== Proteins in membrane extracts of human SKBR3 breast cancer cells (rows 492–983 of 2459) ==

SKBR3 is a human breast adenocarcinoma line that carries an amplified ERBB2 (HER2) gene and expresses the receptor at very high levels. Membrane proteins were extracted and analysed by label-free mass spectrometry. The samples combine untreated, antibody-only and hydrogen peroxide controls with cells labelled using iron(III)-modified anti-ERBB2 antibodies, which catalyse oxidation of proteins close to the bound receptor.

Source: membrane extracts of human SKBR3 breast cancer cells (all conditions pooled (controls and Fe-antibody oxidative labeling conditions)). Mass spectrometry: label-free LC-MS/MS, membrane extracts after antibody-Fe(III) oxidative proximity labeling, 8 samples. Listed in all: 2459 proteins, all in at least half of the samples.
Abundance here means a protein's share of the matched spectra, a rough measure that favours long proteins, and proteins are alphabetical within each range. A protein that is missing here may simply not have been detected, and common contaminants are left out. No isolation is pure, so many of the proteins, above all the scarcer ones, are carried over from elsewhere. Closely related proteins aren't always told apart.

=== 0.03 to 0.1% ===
AAAS
ABCB7
ABCC1
ABCC5
ABCE1
ABCF1
ABCF2
ACAD9
ACADM
ACAT1
ACO2
ACTN4
ADAM10
ADAM9
ADNP
AGK
ALDH2
ALDH3A2
ALG1
ANXA2
ANXA4
AP1G1
AP2A2
ARFGEF2
ARL8B
ARPC1B
ARPC3
ARPC4
ASCC3
ASPH
ATP2B1
ATP5PO
ATP6V0C
ATP6V1A
ATP9A
AUP1
B4GALT1
BCAS1
BMS1
BOP1
BPNT2
BSG
BUB3
BZW2
C1QBP
CALU
CAPRIN1
CD9
CDC42
CEBPZ
CHCHD3
CHID1
CHP1
CISD2
CLUH
COMT
COMTD1
COPG1
CORO1A
COX6C
CYB5A
DAD1
DAG1
DAGLB
DARS1
DDRGK1
DDX18
DDX27
DDX6
DHRS7B
DIAPH1
DKC1
DLD
DLST
DNAJC11
DNAJC13
DNAJC5
DOCK7
DPAGT1
DYNC1LI1
ECE1
ECPAS
EFTUD2
EIF2AK2
EIF2S1
EIF3E
EIF4E
EIF4G2
EIF5A
EMC1
ENO1
ERGIC3
ERP44
EXOC4
EZR
F11R
FAR1
FARSA
FBXL20
FEN1
FLII
FLNA
FLOT2
FUS
FXR1
GALNT3
GATAD2B
GNA11
GNL3
H1-0
H1-2
HACD3
HADH
HCFC1
HNRNPA3
HNRNPH1
HNRNPUL2
HS2ST1
HSD17B4
HSDL2
HSP90AA1
IARS2
IGSF3
IPO5
ITGAV
ITGB1
ITGB5
JPH1
JUP
KHDRBS1
KPNA2
LAD1
LBR
LEMD3
LMF2
LMNB2
LNPEP
LPCAT3
LRRC47
LSR
LUC7L2
M6PR
MAN2A1
MAPK1
MARK2
MARS1
MBOAT2
MCCC2
MCU
MDN1
MISP
MLEC
MSH6
MT-ND5
MTA2
MTOR
MTREX
MTX1
MYO6
NARS1
NCL
NCLN
NCSTN
NDUFA13
NDUFA4
NDUFB10
NDUFB5
NDUFB9
NDUFS2
NDUFV1
NIBAN2
NOC4L
NOP9
NPLOC4
NSDHL
NUCB1
NVL
ODR4
PCBP1
PCBP2
PCYOX1
PDCD6
PDHA1
PDHB
PDIA4
PES1
PEX11B
PGRMC2
PIGK
PIGU
PPIB
PPP2R1A
PREB
PRKCD
PRPF19
PRRC2C
PSMC2
PTGES
PTPRF
PXMP4
PYCR1
RAB18
RAB1A
RAB21
RAB6A
RALB
RAN
RAP1B
RARS1
RBM14
RBM39
RDH11
RECQL
RER1
RHOA
RHOG
RPL22
RPL29
RPL31
RPL36
RPL37
RPL37A
RPLP1
RPLP2
RPS12
RPS20
RPS24
RPS26
RPS27
RPSA
RTN3
SAMM50
SBDS
SCARB2
SCO2
SCYL1
SEC24B
SEC61B
SHMT2
SLC12A9
SLC33A1
SLC35B2
SLC44A2
SLC4A2
SLC5A6
SLC67A1
SMC4
SMPDL3B
SNRPD1
SON
SORT1
SPCS2
SPINT1
SPTBN1
SSR1
SSR4
STIM1
STX16
STX4
STX5
STX7
SUN1
SYPL1
TAP1
TAP2
TAPBP
TBL3
TBRG4
TEX10
TEX264
TFAP2C
TKT
TLN1
TM9SF1
TM9SF4
TMCO1
TMED4
TMED7
TMEM109
TMEM205
TMEM209
TMEM63A
TMEM70
TMEM87A
TMT1A
TMTC3
TMX1
TOMM20
TOMM22
TOP2B
TRAM1
TRAP1
TRIM28
TRIM3
TXNDC5
UBAP2L
UBR4
UBXN4
UNC93B1
UPF1
UQCRB
UQCRQ
VDAC3
VPS51
WASL
WDR3
YES1

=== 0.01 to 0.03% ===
ABCB8
ACBD5
ACOT8
ADGRE5
AHCTF1
AIMP2
ARCN1
ARF1
ARL6IP5
ATP6V0A4
ATP6V0D1
BCS1L
BLTP2
BPTF
CA12
CAPN1
CD81
CERS6
CISD1
CLN6
CLPTM1L
COX8A
CPT2
CRAT
CUL1
CYB5B
DARS2
DDX50
DDX54
DDX56
DHCR7
DHRS1
DHRS3
DNAJB12
DNAJC1
DNAJC19
DPM1
DSC2
EBP
EGFR
EHD4
EIF3CL/EIF3C
EIF6
ENTPD2
EPB41L5
ERLIN2
EXOC1
EXOC3
FAM20B
FANCI
FLOT1
GDI2
GGCX
GGT1
GNB1
GNG5
GPAA1
GPI
H1-3
HARS2
HCCS
HDLBP
HIGD2A
HMGB1
HNRNPD
HNRNPUL1
HSPB1
IDH3A
IER3IP1
IPO7
KIF5B
LAMP1
LAMTOR1
LCLAT1
LNPK
LONP1
LTN1
MAGT1
MAN1B1
MGST2
MIA2
MKI67
MPZL1
MRPS34
MYO1D
MYOF
NAA15
NAA25
NAPA
NBN
NCAPD2
NDC1
NDUFA10
NDUFA8
NDUFB11
NDUFB4
NDUFB6
NKRF
NOL9
NOMO1
NUCB2
NUP160
OAT
PAK4
PDHX
PELP1
PEX1
PEX14
PGAM5
PGK1
PHIP
PPT1
PRKCSH
PRPF6
PSMA1
PSMA2
PSMC4
PSPC1
PTGFRN
QSOX2
RAB22A
RAB5IF
RALA
RBM3
RIOX1
RMDN1
RPF2
RPL36A
RPL7L1
RPS25
RPS29
RRM1
SAR1A
SCAMP1
SCFD1
SEC16A
SEC62
SELENOI
SEPTIN2
SF3B2
SLC25A17
SLC25A22
SLC35E1
SLC4A7
SMARCD2
SMC2
SMPD4
SNRNP70
SORL1
SPTAN1
SRBD1
SRP72
SRSF3
STAG2
STARD3
STAU1
STEAP3
TAGLN2
TARDBP
TGOLN2
THOC2
TIMM23
TK1
TMED3
TMED5
TMEM126A
TMEM258
TOMM5
TOMM6
TRRAP
TUBGCP2
TUBGCP3
TYSND1
U2SURP
URB1
VAMP8
VPS50
VPS53
WDR36
WDR75
WIPF2
XPO1
YME1L1
ZC3HAV1
ZFPL1